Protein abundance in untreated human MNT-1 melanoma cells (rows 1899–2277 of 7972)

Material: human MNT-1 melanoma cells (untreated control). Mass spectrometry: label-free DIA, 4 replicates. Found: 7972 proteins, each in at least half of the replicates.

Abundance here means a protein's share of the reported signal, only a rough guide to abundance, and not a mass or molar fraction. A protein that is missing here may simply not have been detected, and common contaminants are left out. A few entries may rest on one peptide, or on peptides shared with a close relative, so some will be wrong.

• MAN2B1, Lysosomal alpha-mannosidase	69 ppm
• CARHSP1, Calcium-regulated heat-stable protein 1	69 ppm
• SEPTIN6, Septin-6	69 ppm
• SLC25A22, Mitochondrial glutamate carrier 1	69 ppm
• TBC1D16, TBC1 domain family member 16	69 ppm
• NOP10, H/ACA ribonucleoprotein complex subunit 3	69 ppm
• CASP6, Caspase-6	69 ppm
• NRDC, Nardilysin	69 ppm
• ILVBL, 2-hydroxyacyl-CoA lyase 2	69 ppm
• NENF, Neudesin	69 ppm
• ACADVL, Very long-chain specific acyl-CoA dehydrogenase, mitochondrial	69 ppm
• TSR1, Pre-rRNA-processing protein TSR1 homolog	69 ppm
• GPD1L, Glycerol-3-phosphate dehydrogenase 1-like protein	69 ppm
• GPD2, Glycerol-3-phosphate dehydrogenase, mitochondrial	69 ppm
• HDLBP, Vigilin	69 ppm
• NDUFB8, NADH dehydrogenase [ubiquinone] 1 beta subcomplex subunit 8, mitochondrial	69 ppm
• CHMP2A, Charged multivesicular body protein 2a	68 ppm
• EMG1, Ribosomal RNA small subunit methyltransferase NEP1	68 ppm
• RPS24, Small ribosomal subunit protein eS24	68 ppm
• CHD1L, Chromodomain-helicase-DNA-binding protein 1-like	68 ppm
• PMPCA, Mitochondrial-processing peptidase subunit alpha	68 ppm
• MSI2, RNA-binding protein Musashi homolog 2	68 ppm
• CNTNAP4, Contactin-associated protein-like 4	68 ppm
• CHCHD10, Coiled-coil-helix-coiled-coil-helix domain-containing protein 10, mitochondrial	68 ppm
• TRAPPC5, Trafficking protein particle complex subunit 5	68 ppm
• SPART, Spartin	68 ppm
• MFGE8, Lactadherin	68 ppm
• ATP6V1D, V-type proton ATPase subunit D	68 ppm
• SLC16A6, Monocarboxylate transporter 7	68 ppm
• MOGS, Mannosyl-oligosaccharide glucosidase	68 ppm
• MAN2C1, Alpha-mannosidase 2C1	68 ppm
• IER3IP1, Immediate early response 3-interacting protein 1	68 ppm
• DPYSL2, Dihydropyrimidinase-related protein 2	68 ppm
• COPS2, COP9 signalosome complex subunit 2	68 ppm
• PPIP5K2, Inositol hexakisphosphate and diphosphoinositol-pentakisphosphate kinase 2	68 ppm
• GNA11, Guanine nucleotide-binding protein subunit alpha-11	68 ppm
• CPOX, Oxygen-dependent coproporphyrinogen-III oxidase, mitochondrial	68 ppm
• MRPL40, Large ribosomal subunit protein mL40	68 ppm
• PAXX, Protein PAXX	67 ppm
• CD9, CD9 antigen	67 ppm
• ABI2, Abl interactor 2	67 ppm
• NIF3L1, NIF3-like protein 1	67 ppm
• SEC24A, Protein transport protein Sec24A	67 ppm
• SMARCC2, SWI/SNF complex subunit SMARCC2	67 ppm
• CNBP, CCHC-type zinc finger nucleic acid binding protein	67 ppm
• ZDHHC17, Palmitoyltransferase ZDHHC17	67 ppm
• SMCHD1, Structural maintenance of chromosomes flexible hinge domain-containing protein 1	67 ppm
• AGPS, Alkyldihydroxyacetonephosphate synthase, peroxisomal	67 ppm
• PSMB8, Proteasome subunit beta type-8	67 ppm
• EIF2B4, Translation initiation factor eIF2B subunit delta	67 ppm
• NT5DC1, 5'-nucleotidase domain-containing protein 1	67 ppm
• PSMF1, Proteasome inhibitor PI31 subunit	67 ppm
• CEMIP2, Cell surface hyaluronidase CEMIP2	67 ppm
• MCCC2, Methylcrotonoyl-CoA carboxylase beta chain, mitochondrial	67 ppm
• HEATR1, HEAT repeat-containing protein 1	66 ppm
• HEXIM1, Protein HEXIM1	66 ppm
• UNC119B, Protein unc-119 homolog B	66 ppm
• MCFD2, Multiple coagulation factor deficiency protein 2	66 ppm
• NOL7, U3 small nucleolar RNA-associated protein NOL7	66 ppm
• MRPL3, Large ribosomal subunit protein uL3m	66 ppm
• LSM6, U6 snRNA-associated Sm-like protein LSm6	66 ppm
• PPIL3, Peptidyl-prolyl cis-trans isomerase-like 3	66 ppm
• UBE3A, Ubiquitin-protein ligase E3A	66 ppm
• NOC2L, Nucleolar complex protein 2 homolog	66 ppm
• EFHD2, EF-hand domain-containing protein D2	66 ppm
• IGF2R, Cation-independent mannose-6-phosphate receptor	66 ppm
• POLR1C, DNA-directed RNA polymerases I and III subunit RPAC1	66 ppm
• MPP1, 55 kDa erythrocyte membrane protein	66 ppm
• COPS3, COP9 signalosome complex subunit 3	66 ppm
• ERC1, ELKS/Rab6-interacting/CAST family member 1	66 ppm
• TXN2, Thioredoxin, mitochondrial	66 ppm
• VPS25, Vacuolar protein-sorting-associated protein 25	66 ppm
• BCCIP, BRCA2 and CDKN1A-interacting protein	66 ppm
• UFL1, E3 UFM1-protein ligase 1	66 ppm
• PML, Protein PML	66 ppm
• COPS6, COP9 signalosome complex subunit 6	65 ppm
• SCFD1, Sec1 family domain-containing protein 1	65 ppm
• NUDT16, U8 snoRNA-decapping enzyme	65 ppm
• MRM3, rRNA methyltransferase 3, mitochondrial	65 ppm
• IPO9, Importin-9	65 ppm
• ZNRD2, Protein ZNRD2	65 ppm
• RRP12, RRP12-like protein	65 ppm
• FKBP8, Peptidyl-prolyl cis-trans isomerase FKBP8	65 ppm
• ALYREF, THO complex subunit 4	65 ppm
• CKMT1A, Creatine kinase U-type, mitochondrial	65 ppm
• ERI3, ERI1 exoribonuclease 3	65 ppm
• PPP2R5D, Serine/threonine-protein phosphatase 2A 56 kDa regulatory subunit delta isoform	65 ppm
• SLAIN2, SLAIN motif-containing protein 2	65 ppm
• MAPK9, Mitogen-activated protein kinase 9	65 ppm
• RAB8A, Ras-related protein Rab-8A	65 ppm
• TGOLN2, Trans-Golgi network integral membrane protein 2	65 ppm
• CSTF3, Cleavage stimulation factor subunit 3	65 ppm
• GPAA1, GPI-anchor transamidase component GPAA1	65 ppm
• DDRGK1, DDRGK domain-containing protein 1	65 ppm
• MYO9B, Unconventional myosin-IXb	65 ppm
• USP7, Ubiquitin carboxyl-terminal hydrolase 7	65 ppm
• HK2, Hexokinase-2	65 ppm
• SEC62, Translocation protein SEC62	65 ppm
• PHF6, PHD finger protein 6	65 ppm
• LUC7L3, Luc7-like protein 3	65 ppm
• ADK, Adenosine kinase	65 ppm
• TMX3, Protein disulfide-isomerase TMX3	65 ppm
• NCLN, BOS complex subunit NCLN	65 ppm
• FIS1, Mitochondrial fission 1 protein	65 ppm
• WDR55, WD repeat-containing protein 55	65 ppm
• SMARCA4, SWI/SNF-related matrix-associated actin-dependent regulator of chromatin subfamily A member 4	64 ppm
• IPO4, Importin-4	64 ppm
• KCNAB2, Voltage-gated potassium channel subunit beta-2	64 ppm
• SMC1A, Structural maintenance of chromosomes protein 1A	64 ppm
• TCEAL4, Transcription elongation factor A protein-like 4	64 ppm
• APBB1, Amyloid beta precursor protein binding family B member 1	64 ppm
• RCC1L, RCC1-like G exchanging factor-like protein	64 ppm
• SQLE, Squalene monooxygenase	64 ppm
• GCLM, Glutamate--cysteine ligase regulatory subunit	64 ppm
• SNW1, SNW domain-containing protein 1	64 ppm
• EPS15L1, Epidermal growth factor receptor substrate 15-like 1	64 ppm
• YARS2, Tyrosine--tRNA ligase, mitochondrial	64 ppm
• PUS7, Pseudouridylate synthase 7 homolog	64 ppm
• RRP9, U3 small nucleolar RNA-interacting protein 2	64 ppm
• CETN2, Centrin-2	64 ppm
• METTL3, N(6)-adenosine-methyltransferase catalytic subunit METTL3	64 ppm
• PRPF40A, Pre-mRNA-processing factor 40 homolog A	64 ppm
• FANCI, Fanconi anemia group I protein	64 ppm
• SRP68, Signal recognition particle subunit SRP68	64 ppm
• WBP2, WW domain-binding protein 2	64 ppm
• GRB2, Growth factor receptor-bound protein 2	64 ppm
• SYNJ2BP, Synaptojanin-2-binding protein	63 ppm
• KRR1, KRR1 small subunit processome component homolog	63 ppm
• POLR2C, DNA-directed RNA polymerase II subunit RPB3	63 ppm
• PRPF4, U4/U6 small nuclear ribonucleoprotein Prp4	63 ppm
• CNOT1, CCR4-NOT transcription complex subunit 1	63 ppm
• PLGRKT, Plasminogen receptor (KT)	63 ppm
• TRIR, Telomerase RNA component interacting RNase	63 ppm
• PGM3, Phosphoacetylglucosamine mutase	63 ppm
• MRPS24, Small ribosomal subunit protein uS3m	63 ppm
• DOCK7, Dedicator of cytokinesis protein 7	63 ppm
• CEBPZ, CCAAT/enhancer-binding protein zeta	63 ppm
• GPX4, Phospholipid hydroperoxide glutathione peroxidase GPX4	63 ppm
• CD2AP, CD2-associated protein	63 ppm
• TAX1BP3, Tax1-binding protein 3	63 ppm
• GABARAPL2, Gamma-aminobutyric acid receptor-associated protein-like 2	63 ppm
• MRPS27, Small ribosomal subunit protein mS27	63 ppm
• TPP2, Tripeptidyl-peptidase 2	63 ppm
• NIFK, MKI67 FHA domain-interacting nucleolar phosphoprotein	63 ppm
• ARFRP1, ADP-ribosylation factor-related protein 1	63 ppm
• SRA1, Steroid receptor RNA activator 1	63 ppm
• PPP1R2, Protein phosphatase inhibitor 2	63 ppm
• SNX1, Sorting nexin-1	63 ppm
• DHX30, ATP-dependent RNA helicase DHX30	63 ppm
• LCMT1, Leucine carboxyl methyltransferase 1	63 ppm
• FMR1, Fragile X messenger ribonucleoprotein 1	63 ppm
• GMPPA, Mannose-1-phosphate guanylyltransferase regulatory subunit alpha	63 ppm
• PTRHD1, Putative peptidyl-tRNA hydrolase PTRHD1	63 ppm
• AIP, AH receptor-interacting protein	63 ppm
• CYB5R1, NADH-cytochrome b5 reductase 1	63 ppm
• DYNC2H1, Cytoplasmic dynein 2 heavy chain 1	63 ppm
• NUP205, Nuclear pore complex protein Nup205	62 ppm
• TBC1D7, TBC1 domain family member 7	62 ppm
• SDF2L1, Stromal cell-derived factor 2-like protein 1	62 ppm
• SCAMP1, Secretory carrier-associated membrane protein 1	62 ppm
• APPL1, DCC-interacting protein 13-alpha	62 ppm
• EMC3, ER membrane protein complex subunit 3	62 ppm
• PTPN11, Tyrosine-protein phosphatase non-receptor type 11	62 ppm
• TM9SF2, Transmembrane 9 superfamily member 2	62 ppm
• CTBP2, C-terminal-binding protein 2	62 ppm
• SUCLG2, Succinate--CoA ligase [GDP-forming] subunit beta, mitochondrial	62 ppm
• PRKRA, Interferon-inducible double-stranded RNA-dependent protein kinase activator A	62 ppm
• UPF2, Regulator of nonsense transcripts 2	62 ppm
• SUPT5H, Transcription elongation factor SPT5	62 ppm
• PSMG2, Proteasome assembly chaperone 2	62 ppm
• CASP3, Caspase-3	62 ppm
• POLR2H, DNA-directed RNA polymerases I, II, and III subunit RPABC3	62 ppm
• RABIF, Guanine nucleotide exchange factor MSS4	62 ppm
• WASL, Actin nucleation-promoting factor WASL	62 ppm
• SPPL2A, Signal peptide peptidase-like 2A	62 ppm
• MRE11, Double-strand break repair protein MRE11	62 ppm
• LSG1, Large subunit GTPase 1 homolog	61 ppm
• RANBP2, E3 SUMO-protein ligase RanBP2	61 ppm
• RPP30, Ribonuclease P protein subunit p30	61 ppm
• SPRYD4, SPRY domain-containing protein 4	61 ppm
• CYB561A3, Lysosomal membrane ascorbate-dependent ferrireductase CYB561A3	61 ppm
• GPAT4, Glycerol-3-phosphate acyltransferase 4	61 ppm
• ARFGAP2, ADP-ribosylation factor GTPase-activating protein 2	61 ppm
• MRPS5, Small ribosomal subunit protein uS5m	61 ppm
• LRRC40, Leucine-rich repeat-containing protein 40	61 ppm
• CUL4A, Cullin-4A	61 ppm
• PLD3, 5'-3' exonuclease PLD3	61 ppm
• DHTKD1, 2-oxoadipate dehydrogenase complex component E1	61 ppm
• GNL1, Guanine nucleotide-binding protein-like 1	61 ppm
• SLC35F6, Solute carrier family 35 member F6	61 ppm
• TPM1, Tropomyosin alpha-1 chain	61 ppm
• FERMT2, Fermitin family homolog 2	61 ppm
• FTO, Alpha-ketoglutarate-dependent dioxygenase FTO	61 ppm
• PFKFB2, 6-phosphofructo-2-kinase/fructose-2,6-bisphosphatase 2	61 ppm
• SFT2D2, Vesicle transport protein SFT2B	61 ppm
• TK1, Thymidine kinase, cytosolic	61 ppm
• DPYSL5, Dihydropyrimidinase-related protein 5	61 ppm
• RPL7L1, Ribosomal protein uL30-like	61 ppm
• AGL, Glycogen debranching enzyme	61 ppm
• ATXN10, Ataxin-10	61 ppm
• MRPS17, Small ribosomal subunit protein uS17m	61 ppm
• NDUFS6, NADH dehydrogenase [ubiquinone] iron-sulfur protein 6, mitochondrial	61 ppm
• SLC12A2, Solute carrier family 12 member 2	61 ppm
• MRPS26, Small ribosomal subunit protein mS26	61 ppm
• UBE2H, Ubiquitin-conjugating enzyme E2 H	61 ppm
• TSPAN6, Tetraspanin-6	61 ppm
• SMARCB1, SWI/SNF-related matrix-associated actin-dependent regulator of chromatin subfamily B member 1	60 ppm
• RIC1, Guanine nucleotide exchange factor subunit RIC1	60 ppm
• PIN4, Peptidyl-prolyl cis-trans isomerase NIMA-interacting 4	60 ppm
• NUDT1, Oxidized purine nucleoside triphosphate hydrolase	60 ppm
• MT-ND3, NADH-ubiquinone oxidoreductase chain 3	60 ppm
• RRP8, Ribosomal RNA-processing protein 8	60 ppm
• HOOK3, Protein Hook homolog 3	60 ppm
• AIFM2, Ferroptosis suppressor protein 1	60 ppm
• TACC1, Transforming acidic coiled-coil-containing protein 1	60 ppm
• UBE2G2, Ubiquitin-conjugating enzyme E2 G2	60 ppm
• ARHGAP17, Rho GTPase-activating protein 17	60 ppm
• PRUNE2, Protein prune homolog 2	60 ppm
• OXA1L, Mitochondrial inner membrane protein OXA1L	60 ppm
• GSTT1, Glutathione S-transferase theta-1	60 ppm
• TMUB1, Transmembrane and ubiquitin-like domain-containing protein 1	60 ppm
• MRPL39, Large ribosomal subunit protein mL39	60 ppm
• WDR26, WD repeat-containing protein 26	60 ppm
• CC2D1B, Coiled-coil and C2 domain-containing protein 1B	60 ppm
• CBR3, Carbonyl reductase [NADPH] 3	60 ppm
• DAB2, Disabled homolog 2	60 ppm
• PWP2, Periodic tryptophan protein 2 homolog	60 ppm
• COASY, Bifunctional coenzyme A synthase	60 ppm
• PARVA, Alpha-parvin	60 ppm
• JMJD6, Bifunctional arginine demethylase and lysyl-hydroxylase JMJD6	60 ppm
• SLC2A1, Solute carrier family 2, facilitated glucose transporter member 1	60 ppm
• ACYP1, Acylphosphatase-1	60 ppm
• RACGAP1, Rac GTPase-activating protein 1	60 ppm
• CCAR1, Cell division cycle and apoptosis regulator protein 1	60 ppm
• VPS4B, Vacuolar protein sorting-associated protein 4B	60 ppm
• EIF4E, Eukaryotic translation initiation factor 4E	60 ppm
• MAIP1, m-AAA protease-interacting protein 1, mitochondrial	60 ppm
• GDAP1, Ganglioside-induced differentiation-associated protein 1	60 ppm
• AUP1, Lipid droplet-regulating VLDL assembly factor AUP1	60 ppm
• VKORC1, Vitamin K epoxide reductase complex subunit 1	60 ppm
• KTN1, Kinectin	59 ppm
• TRAM1, Translocating chain-associated membrane protein 1	59 ppm
• MFN1, Mitofusin-1	59 ppm
• ZFYVE16, Zinc finger FYVE domain-containing protein 16	59 ppm
• SEC16A, Protein transport protein Sec16A	59 ppm
• TRIM21, E3 ubiquitin-protein ligase TRIM21	59 ppm
• RAB31, Ras-related protein Rab-31	59 ppm
• PATL1, Protein PAT1 homolog 1	59 ppm
• STRN, Striatin	59 ppm
• EIF2B1, Translation initiation factor eIF2B subunit alpha	59 ppm
• ABHD11, sn-1-specific diacylglycerol lipase ABHD11	59 ppm
• MRPL44, Large ribosomal subunit protein mL44	59 ppm
• DDX41, Probable ATP-dependent RNA helicase DDX41	59 ppm
• IK, Protein Red	59 ppm
• UBR4, E3 ubiquitin-protein ligase UBR4	59 ppm
• BRK1, Protein BRICK1	59 ppm
• MTAP, S-methyl-5'-thioadenosine phosphorylase	59 ppm
• CSNK1A1, Casein kinase I isoform alpha	59 ppm
• CCND1, G1/S-specific cyclin-D1	59 ppm
• CUL4B, Cullin-4B	59 ppm
• MRPL43, Large ribosomal subunit protein mL43	59 ppm
• SRP54, Signal recognition particle subunit SRP54	59 ppm
• EIF2B3, Translation initiation factor eIF2B subunit gamma	59 ppm
• MYO18A, Unconventional myosin-XVIIIa	59 ppm
• HYPK, Huntingtin-interacting protein K	59 ppm
• EFL1, Elongation factor-like GTPase 1	59 ppm
• EXOSC8, Exosome complex component RRP43	58 ppm
• TLK1, Serine/threonine-protein kinase tousled-like 1	58 ppm
• FDFT1, Squalene synthase	58 ppm
• SMC3, Structural maintenance of chromosomes protein 3	58 ppm
• YKT6, Synaptobrevin homolog YKT6	58 ppm
• CASK, Peripheral plasma membrane protein CASK	58 ppm
• FAM210B, Protein FAM210B, mitochondrial	58 ppm
• MPC2, Mitochondrial pyruvate carrier 2	58 ppm
• TTC9C, Tetratricopeptide repeat protein 9C	58 ppm
• PPP6R3, Serine/threonine-protein phosphatase 6 regulatory subunit 3	58 ppm
• JTB, Protein JTB	58 ppm
• DPP4, Dipeptidyl peptidase 4	58 ppm
• NELFE, Negative elongation factor E	58 ppm
• NUBP1, Cytosolic Fe-S cluster assembly factor NUBP1	58 ppm
• NUBP2, Cytosolic Fe-S cluster assembly factor NUBP2	58 ppm
• ABCF3, ATP-binding cassette sub-family F member 3	58 ppm
• SMURF1, E3 ubiquitin-protein ligase SMURF1	58 ppm
• BIRC7, Baculoviral IAP repeat-containing protein 7	58 ppm
• GTF2F1, General transcription factor IIF subunit 1	58 ppm
• ACOT1, Acyl-coenzyme A thioesterase 1	58 ppm
• FNTB, Protein farnesyltransferase subunit beta	58 ppm
• GLB1, Beta-galactosidase	58 ppm
• NELFB, Negative elongation factor B	58 ppm
• PDCL3, Phosducin-like protein 3	58 ppm
• DNASE2, Deoxyribonuclease-2-alpha	58 ppm
• BDH2, Dehydrogenase/reductase SDR family member 6	57 ppm
• RAB6B, Ras-related protein Rab-6B	57 ppm
• RPL24, Large ribosomal subunit protein eL24	57 ppm
• CCDC6, Coiled-coil domain-containing protein 6	57 ppm
• UBA5, Ubiquitin-like modifier-activating enzyme 5	57 ppm
• GLRX5, Glutaredoxin-related protein 5, mitochondrial	57 ppm
• ATPAF1, ATP synthase mitochondrial F1 complex assembly factor 1	57 ppm
• SHPK, Sedoheptulokinase	57 ppm
• SH3GLB2, Endophilin-B2	57 ppm
• PPFIA1, Liprin-alpha-1	57 ppm
• RAD50, DNA repair protein RAD50	57 ppm
• STIM1, Stromal interaction molecule 1	57 ppm
• PGM2, Phosphopentomutase	57 ppm
• UBL3, Ubiquitin-like protein 3	57 ppm
• SMAD5, Mothers against decapentaplegic homolog 5	57 ppm
• SF3B6, Splicing factor 3B subunit 6	57 ppm
• FHL2, Four and a half LIM domains protein 2	57 ppm
• TAP2, Antigen peptide transporter 2	57 ppm
• GTF2F2, General transcription factor IIF subunit 2	57 ppm
• NUP62, Nuclear pore glycoprotein p62	57 ppm
• CCDC93, Coiled-coil domain-containing protein 93	57 ppm
• ADAM10, Disintegrin and metalloproteinase domain-containing protein 10	57 ppm
• MON2, Protein MON2 homolog	57 ppm
• UBE3C, Ubiquitin-protein ligase E3C	57 ppm
• NCKAP1, Nck-associated protein 1	57 ppm
• PRPSAP2, Phosphoribosyl pyrophosphate synthase-associated protein 2	57 ppm
• ARMC8, Armadillo repeat-containing protein 8	57 ppm
• NECAP1, Adaptin ear-binding coat-associated protein 1	57 ppm
• DTYMK, Thymidylate kinase	57 ppm
• TPR, Nucleoprotein TPR	57 ppm
• SCAF8, SR-related and CTD-associated factor 8	57 ppm
• ACBD3, Golgi resident protein GCP60	57 ppm
• ENSEMBL:ENSBTAP00000024146	57 ppm
• UCK1, Uridine-cytidine kinase 1	57 ppm
• SUGP2, SURP and G-patch domain-containing protein 2	57 ppm
• GIT1, ARF GTPase-activating protein GIT1	56 ppm
• MTHFD2, Bifunctional methylenetetrahydrofolate dehydrogenase/cyclohydrolase, mitochondrial	56 ppm
• CPSF1, Cleavage and polyadenylation specificity factor subunit 1	56 ppm
• APIP, Methylthioribulose-1-phosphate dehydratase	56 ppm
• COPS4, COP9 signalosome complex subunit 4	56 ppm
• MAPT, Microtubule-associated protein tau	56 ppm
• GNL2, Nucleolar GTP-binding protein 2	56 ppm
• CHID1, Chitinase domain-containing protein 1	56 ppm
• ROCK2, Rho-associated protein kinase 2	56 ppm
• UBXN1, UBX domain-containing protein 1	56 ppm
• TRIP12, E3 ubiquitin-protein ligase TRIP12	56 ppm
• GGA2, ADP-ribosylation factor-binding protein GGA2	56 ppm
• DNAJB4, DnaJ homolog subfamily B member 4	56 ppm
• PDE6D, Retinal rod rhodopsin-sensitive cGMP 3',5'-cyclic phosphodiesterase subunit delta	56 ppm
• EPB41L3, Band 4.1-like protein 3	56 ppm
• EXOSC2, Exosome complex component RRP4	56 ppm
• TIMM10, Mitochondrial import inner membrane translocase subunit Tim10	56 ppm
• ZFR, Zinc finger RNA-binding protein	56 ppm
• NDUFA6, NADH dehydrogenase [ubiquinone] 1 alpha subcomplex subunit 6	56 ppm
• CHD1, Chromodomain-helicase-DNA-binding protein 1	56 ppm
• DCTN6, Dynactin subunit 6	56 ppm
• CLIP1, CAP-Gly domain-containing linker protein 1	56 ppm
• ARFGEF2, Brefeldin A-inhibited guanine nucleotide-exchange protein 2	56 ppm
• PLSCR1, Phospholipid scramblase 1	56 ppm
• PTCD3, Small ribosomal subunit protein mS39	56 ppm
• MSMO1, Methylsterol monooxygenase 1	56 ppm
• SMPD1, Sphingomyelin phosphodiesterase	56 ppm
• C11orf96, Uncharacterized protein C11orf96	56 ppm
• PTP4A1, Protein tyrosine phosphatase type IVA 1	56 ppm
• ESYT1, Extended synaptotagmin-1	56 ppm
• PELO, Protein pelota homolog	56 ppm
• NOC4L, Nucleolar complex protein 4 homolog	56 ppm
• CGGBP1, CGG triplet repeat-binding protein 1	55 ppm
• ALAD, Delta-aminolevulinic acid dehydratase	55 ppm
• HNMT, Histamine N-methyltransferase	55 ppm
• IGBP1, Immunoglobulin-binding protein 1	55 ppm
• RABGGTB, Geranylgeranyl transferase type-2 subunit beta	55 ppm
• GNPNAT1, Glucosamine 6-phosphate N-acetyltransferase	55 ppm
• MAP2K2, Dual specificity mitogen-activated protein kinase kinase 2	55 ppm
• UCK2, Uridine-cytidine kinase 2	55 ppm
• PPFIBP1, Liprin-beta-1	55 ppm
• SUPT6H, Transcription elongation factor SPT6	55 ppm
• ME2, NAD-dependent malic enzyme, mitochondrial	55 ppm
• NCALD, Neurocalcin-delta	55 ppm
• TP53BP1, TP53-binding protein 1	55 ppm
• DNMT1, DNA (cytosine-5)-methyltransferase 1	55 ppm
• UNG, Uracil-DNA glycosylase	55 ppm
• DPP9, Dipeptidyl peptidase 9	55 ppm
• SRPK2, SRSF protein kinase 2	55 ppm
• LGALSL, Galectin-related protein	55 ppm
• WDR43, WD repeat-containing protein 43	55 ppm
• NDUFB9, NADH dehydrogenase [ubiquinone] 1 beta subcomplex subunit 9	55 ppm
• RAB11FIP1, Rab11 family-interacting protein 1	55 ppm